PF3D7_0615800, Conserved oligomeric Golgi complex subunit 4, putative in Plasmodium falciparum

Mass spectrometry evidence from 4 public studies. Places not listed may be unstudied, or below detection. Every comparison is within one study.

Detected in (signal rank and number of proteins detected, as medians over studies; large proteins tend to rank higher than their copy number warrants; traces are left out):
* cultured cells; #2000 of 3900 (2 studies, 1700 to 2400)
* cultured cells (Plasmodium falciparum with Homo sapiens); #1600 of 2500 (1 study)
* gametocytes; #2600 of 4700 (1 study)

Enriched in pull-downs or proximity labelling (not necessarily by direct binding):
* PfSAMS-GFP-BirA pull-down vs wild-type NF54 control pull-down — streptavidin pull-downs from schizont-stage Plasmodium falciparum NF54 parasites cultured in human erythrocytes — quantified only in PfSAMS BioID (n=3)